heix (UbiA prenyltransferase domain-containing protein 1 homolog) in Drosophila melanogaster

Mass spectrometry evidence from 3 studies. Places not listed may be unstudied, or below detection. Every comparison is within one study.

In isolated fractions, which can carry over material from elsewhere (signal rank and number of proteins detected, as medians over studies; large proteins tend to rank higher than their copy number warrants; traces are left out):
- S2 cells, lipid droplets [#1200 of 4100 (1 study)]

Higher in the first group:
- Fl(2)d knockdown vs lacZ control knockdown, in Drosophila S2R+ cells: 2.1-fold (n=4)

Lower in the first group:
- POLγ exonuclease-deficient mtDNA mutator vs tamas wild-type control, in fat body of third instar Drosophila melanogaster larvae: 1.9-fold (n=4)